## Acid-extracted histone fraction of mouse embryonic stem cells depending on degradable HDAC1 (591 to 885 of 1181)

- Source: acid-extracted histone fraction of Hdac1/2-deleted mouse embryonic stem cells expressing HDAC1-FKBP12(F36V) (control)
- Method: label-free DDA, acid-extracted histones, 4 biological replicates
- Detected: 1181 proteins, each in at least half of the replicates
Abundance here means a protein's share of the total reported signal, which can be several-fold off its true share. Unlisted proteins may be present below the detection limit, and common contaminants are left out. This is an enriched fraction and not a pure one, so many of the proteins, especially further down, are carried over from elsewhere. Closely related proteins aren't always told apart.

Symbol,Abundance (ppm),Found in,Annotated in
Prkrip1,39,4/4,nucleus and nucleolus
Tet1,39,4/4,nucleus and chromosome
Canx,39,4/4,endoplasmic reticulum and mitochondrion
Hsph1,39,4/4,cytoplasm and nucleus
Rbpms2,39,3/4,cytoplasm and nucleus
Eif3m,39,4/4,cytoplasm
Ahcy,39,4/4,cytoplasm and melanosome
Cops7a,39,4/4,cytoplasm and nucleus
Rpn1,39,4/4,endoplasmic reticulum
Ptms,38,3/4,
Ppil1,38,4/4,nucleus
Fth1,38,4/4,cytoplasm and cytoplasmic vesicle
Eif3b,38,4/4,cytoplasm and stress granule
Ap2m1,37,4/4,cell membrane and membrane
Tcf7l1,37,4/4,nucleus
Acin1,37,4/4,nucleus and nucleoplasm
Sh3bgrl3,37,4/4,cytoplasm and cytosol
Fabp3,37,4/4,cytoplasm
Znf219,37,4/4,nucleus
Sf3b5,37,4/4,nucleus
Aldh2,37,4/4,mitochondrion
Rbm42,37,4/4,nucleus and cytoplasm
Usp10,37,4/4,cytoplasm and nucleus
Dnaja1,36,4/4,membrane and cytoplasm
Vrk1,36,4/4,nucleus and cytoplasm
Brd2,36,4/4,nucleus and chromosome
Ddx27,36,4/4,nucleus and nucleolus
Gtpbp4,36,4/4,nucleus and nucleolus
Ppp1r8,36,4/4,nucleus
Cenpa,36,4/4,nucleus and chromosome
Eif3k,35,4/4,nucleus and cytoplasm
Nid1,35,4/4,secreted and extracellular space
Dnaja3,35,4/4,mitochondrion and cytoplasm
Rab6a/Rab6b/Rab39a,34,4/4,Golgi and cytoplasmic vesicle
Cdc26,34,4/4,nucleus
Bcam,34,4/4,cell membrane
Slc2a3,34,4/4,cell membrane and perikaryon
Cnot9,34,4/4,nucleus and cytoplasm
Orc2,34,3/4,nucleus
Mcm6,34,4/4,nucleus and chromosome
Atp5mg,34,4/4,mitochondrion
Cdc42,33,4/4,cell membrane and midbody
Dynlrb1,33,4/4,cytoplasm and cytoskeleton
Eif1,33,3/4,cytoplasm
Morf4l1,33,4/4,nucleus
Qki,33,4/4,cytoplasm and nucleus
Gtf2f1,33,4/4,nucleus
Prdx6,33,4/4,cytoplasm and lysosome
Kars1,32,4/4,cytoplasm and cytosol
Dut,32,4/4,nucleus
Yap1,32,4/4,cytoplasm and nucleus
Xpo1,32,3/4,cytoplasm and nucleus
Prpf3,32,4/4,nucleus
Bclaf1,32,4/4,cytoplasm and nucleus
Parp1,32,4/4,
Znf296,32,4/4,nucleus
Manf,32,4/4,secreted and endoplasmic reticulum
Hirip3,32,4/4,nucleus
Tomm34,32,4/4,cytoplasm and mitochondrion
Mta2,31,4/4,nucleus
Atp5f1d,31,4/4,mitochondrion
Esrrb,30,4/4,nucleus and cytoplasm
Gsta4,30,4/4,cytoplasm
Aco2,30,4/4,mitochondrion
Rbm39,30,4/4,nucleus
Fen1,30,4/4,nucleus and nucleolus
Fxr2,30,4/4,cytoplasm and cytoplasmic ribonucleoprotein granule
Chlsn,30,4/4,secreted
Nherf1,30,4/4,cytoplasm and apical cell membrane
Maz,30,3/4,nucleus
Zmat3,30,4/4,nucleus and nucleolus
Got2,30,4/4,mitochondrion and cell membrane
Fkbp4,30,4/4,cytoplasm and cytosol
Lama5,30,4/4,secreted and extracellular space
Dstn,30,4/4,
Nid2,29,4/4,secreted and extracellular space
Hip1,29,4/4,cytoplasm and nucleus
Pdia6,29,4/4,endoplasmic reticulum and cell membrane
Lrrfip2,29,4/4,
Ddx52,29,4/4,nucleus and nucleolus
Pawr,28,4/4,cytoplasm and nucleus
St13,28,4/4,cytoplasm
Ppp1r10,28,4/4,nucleus and chromosome
Stau1,27,4/4,cytoplasm and rough endoplasmic reticulum
Ube2n,27,4/4,nucleus and cytoplasm
Mrpl12,27,4/4,mitochondrion
Virma,27,4/4,nucleus and nucleoplasm
Get3,27,4/4,cytoplasm and endoplasmic reticulum
Cstf3,27,4/4,nucleus
Dlat,27,4/4,mitochondrion
Uba1,26,3/4,cytoplasm and mitochondrion
Phb1,26,4/4,mitochondrion and nucleus
Spout1,26,4/4,cytoplasm and cytoskeleton
Gpatch4,26,4/4,
Hadhb,26,3/4,mitochondrion and endoplasmic reticulum
Cycs,25,4/4,mitochondrion
Junb,25,4/4,nucleus
Hspg2,25,4/4,secreted and extracellular space
Psmb2,25,4/4,cytoplasm and nucleus
Psmb6,25,4/4,cytoplasm and nucleus
Ints12,25,4/4,nucleus
Lmna,25,4/4,nucleus and nucleoplasm
LRWD1,25,4/4,nucleus and chromosome
Cacybp,25,4/4,nucleus and cytoplasm
Smarcc1,25,3/4,nucleus and cytoplasm
Nfya,25,4/4,nucleus
Cand1,24,4/4,cytoplasm and nucleus
Gpi,24,4/4,cytoplasm and secreted
Ddx51,24,4/4,nucleus and nucleolus
Ak2,24,4/4,mitochondrion
Ctbp2,24,4/4,nucleus and synapse
Exosc3,24,4/4,cytoplasm and nucleus
Cald1,24,3/4,
Serpinh1,24,4/4,endoplasmic reticulum
Eif4a2,24,4/4,
Csnk1e/Csnk1d,24,4/4,cytoplasm and nucleus
Taf12,24,3/4,nucleus
Eif3j2/Eif3j1,23,3/4,cytoplasm
Got1,23,3/4,cytoplasm
Atp6v1a,23,4/4,cytoplasm and cytosol
Ppp1r2,23,3/4,
Psma5,23,3/4,cytoplasm and nucleus
Mcm2,23,4/4,nucleus and chromosome
Ndufa4,23,3/4,mitochondrion
Aars1,23,4/4,cytoplasm and nucleus
Akr1b1,23,4/4,cytoplasm
Tubb2b/Tubb2a,22,4/4,cytoplasm and cytoskeleton
Nup153,22,4/4,nucleus and nuclear pore complex
Pfdn2,22,4/4,nucleus and cytoplasm
Septin11,22,3/4,cytoplasm and cytoskeleton
Aprt,22,3/4,cytoplasm
Rpn2,22,4/4,endoplasmic reticulum
Vdac3,22,3/4,mitochondrion and membrane
Lamb1,22,3/4,secreted and extracellular space
Hsp90b1,22,4/4,endoplasmic reticulum and sarcoplasmic reticulum lumen
Rpf1,22,4/4,nucleus and nucleolus
A430005L14Rik,22,4/4,nucleus
Ckap4,22,4/4,endoplasmic reticulum and cell membrane
Ddx1,22,4/4,nucleus and cytoplasm
Farsb,22,4/4,cytoplasm
Cs,22,4/4,mitochondrion
Top1,22,3/4,nucleus and nucleolus
Hk2,21,4/4,mitochondrion and cytoplasm
C1qbp,21,3/4,mitochondrion and nucleus
Dnttip2,21,4/4,nucleus and nucleolus
Psma6,21,3/4,cytoplasm and nucleus
Atp1a1,21,3/4,cell membrane and basolateral cell membrane
Rab7a,21,3/4,cytoplasmic vesicle and phagosome membrane
Actl6a,21,4/4,nucleus
Ppp1cc/Ppp1cb,21,4/4,cytoplasm and nucleus
Znf830,21,4/4,nucleus and chromosome
Pdlim1,21,4/4,cytoplasm and cytoskeleton
Q80X32,21,4/4,
Srp9,21,3/4,cytoplasm
Hmox1,21,3/4,endoplasmic reticulum
Etfa,20,4/4,mitochondrion
Mcm5,20,3/4,nucleus and chromosome
Ap1b1,20,4/4,cytoplasmic vesicle and clathrin-coated vesicle membrane
Bzw2,20,4/4,cytoplasm
Smarca4,20,4/4,nucleus
Rbmxl2,20,4/4,
Spr,20,4/4,cytoplasm
Rrp8,20,4/4,nucleus and nucleolus
Myo18a,20,4/4,Golgi and cytoplasm
Rfx2/Rfx3,19,3/4,nucleus and cytoplasm
Prps1,19,4/4,
Lamb2,19,4/4,secreted and extracellular space
Psrc1,19,4/4,cytoplasm and cytoskeleton
Vars1,19,4/4,
Gpalpp1,19,4/4,
Fam98a,19,3/4,
Polr2l,19,3/4,nucleus and nucleolus
Nusap1,19,4/4,cytoplasm and nucleus
Rcc2,18,4/4,nucleus and nucleolus
Eif3l,18,4/4,cytoplasm
Rexo4,18,4/4,nucleus and nucleolus
Snrnp40,18,4/4,nucleus
Bysl,18,4/4,cytoplasm and nucleus
Baz1b,18,3/4,nucleus
Cebpg,18,4/4,nucleus
Tppp3,18,4/4,cytoplasm and cytoskeleton
Denr,18,4/4,cytoplasm
Iars1,18,3/4,cytoplasm and cytosol
Tpd52l2,18,4/4,
Brd3,18,3/4,nucleus and chromosome
Ppid,18,4/4,cytoplasm and nucleus
Fam136a,18,3/4,
Nup133,18,4/4,nucleus and nuclear pore complex
Ckb,18,4/4,cytoplasm and cytosol
Rab1a,18,3/4,Golgi and endoplasmic reticulum
Mdh1,17,4/4,cytoplasm and cytosol
Prkra,17,4/4,cytoplasm and perinuclear region
Pelp1,17,3/4,nucleus and nucleolus
Yars1,17,4/4,cytoplasm and nucleus
Polr2m,17,3/4,
Cdk1,17,2/4,nucleus and cytoplasm
Apoe,17,4/4,secreted and extracellular space
Atp6v1e1,16,4/4,apical cell membrane and cytoplasmic vesicle
Eif3h,16,4/4,cytoplasm
Atxn2,16,4/4,cytoplasm
Strbp,16,4/4,cytoplasm and cytoskeleton
Idh3a,16,4/4,mitochondrion
Dppa2,16,3/4,nucleus
Pam16,16,3/4,mitochondrion
Znf385a,16,3/4,cytoplasm and nucleus
Psmc1,16,4/4,cytoplasm and nucleus
Eif5,16,3/4,cytoplasm
Hmgn2,16,4/4,
Pnkp,16,3/4,nucleus
Atp6v1g1,16,4/4,apical cell membrane
Arid3b,16,4/4,nucleus
Dnajc8,16,4/4,nucleus
Polr2d,16,3/4,nucleus
Casc3,16,4/4,cytoplasm and perinuclear region
Ppp2r1b,15,2/4,
Naa50,15,3/4,cytoplasm and nucleus
Ap2s1,15,3/4,cell membrane and membrane
Gtse1,15,4/4,cytoplasm and cytoskeleton
Slc25a4,15,4/4,mitochondrion and membrane
Gnai2,15,3/4,cytoplasm and cytoskeleton
Rad51ap1,15,4/4,chromosome and nucleus
Nup62,15,4/4,nucleus and nuclear pore complex
Arpp19,15,4/4,cytoplasm
Atp5pb,15,3/4,mitochondrion
Ccnk,15,4/4,nucleus
Cstf2,15,3/4,nucleus
Sdf2l1,15,4/4,endoplasmic reticulum
Atic,15,4/4,cytoplasm and cytosol
Cbll1,15,4/4,nucleus and nucleoplasm
Dnmt1,15,4/4,nucleus and cytoplasm
Zfp42,15,4/4,nucleus
Gdi2,15,4/4,cytoplasm and membrane
Glyr1,15,4/4,nucleus and chromosome
Sfn,14,4/4,cytoplasm and nucleus
Nepro,14,3/4,nucleus and nucleolus
Pfdn6,14,3/4,
Lin7c,14,3/4,cell membrane and basolateral cell membrane
Lap3,14,3/4,cytoplasm
Eif2s1,14,3/4,cytoplasm and stress granule
Psmd8,14,4/4,
Psmb1,14,3/4,cytoplasm and nucleus
Eprs1,14,4/4,cytoplasm and cytosol
Edc3,14,4/4,cytoplasm and p-body
Larp7,13,4/4,nucleus and nucleoplasm
Polr1d,13,3/4,
Orc1,13,4/4,nucleus
Klf16,13,4/4,nucleus
Coq6,13,2/4,mitochondrion and Golgi
Gspt1/Gspt2,13,3/4,
Spindoc,13,3/4,nucleus and chromosome
Pml,13,4/4,nucleus and nucleoplasm
Srpk1,13,4/4,cytoplasm and nucleus
Nfatc2ip,13,4/4,nucleus and cytoplasm
Atp5pd,13,2/4,mitochondrion
Mzt2,13,4/4,cytoplasm and cytoskeleton
Rars1,13,3/4,cytoplasm and cytosol
Nob1,13,3/4,nucleus
Isg20l2,13,3/4,nucleus and nucleolus
Hdgfl3,13,3/4,nucleus
Ddx19a,13,4/4,cytoplasm and nucleus
Akap12,13,4/4,cytoplasm and cytoskeleton
Hspa14,12,4/4,cytoplasm and cytosol
Larp1,12,4/4,cytoplasm and cytoplasmic granule
Trmt112,12,2/4,nucleus and nucleoplasm
Rai14,12,3/4,cytoplasm and cytoskeleton
Psme3,12,3/4,nucleus and cytoplasm
Cdca2,12,4/4,nucleus
Sdad1,12,4/4,nucleus and nucleolus
Tnpo1/Tnpo2,12,3/4,cytoplasm and nucleus
Cenpv,12,3/4,chromosome and centromere
Rab5c/Rab5b,12,4/4,cell membrane and early endosome membrane
Dhrs4,12,3/4,peroxisome
Msh2,12,4/4,nucleus and chromosome
Rpp38,11,4/4,nucleus and nucleolus
Zc3h11a,11,3/4,nucleus
Tcf20,11,4/4,nucleus
Hprt1,11,4/4,cytoplasm
Glud1,11,3/4,mitochondrion and endoplasmic reticulum
Gars1,11,4/4,cytoplasm and mitochondrion
Nsun2,11,3/4,nucleus and nucleolus
Mrfap1,11,3/4,nucleus and cytoplasm
Ubxn1,11,3/4,cytoplasm
Jarid2,11,4/4,nucleus
Acyp1,11,4/4,
Ap2a1,11,3/4,cell membrane and membrane
Tbp,11,4/4,nucleus
Pou4f2/Pou4f1,11,4/4,nucleus and cytoplasm
P4hb,11,4/4,endoplasmic reticulum and melanosome
Aurka,11,4/4,cytoplasm and cytoskeleton
Mtdh,11,3/4,endoplasmic reticulum and nucleus
Uchl3/Uchl4,11,4/4,cytoplasm
Phb2,11,3/4,mitochondrion and cytoplasm
Psmb3,11,4/4,cytoplasm and nucleus
Tma16,11,4/4,nucleus
Uqcrfs1,11,4/4,mitochondrion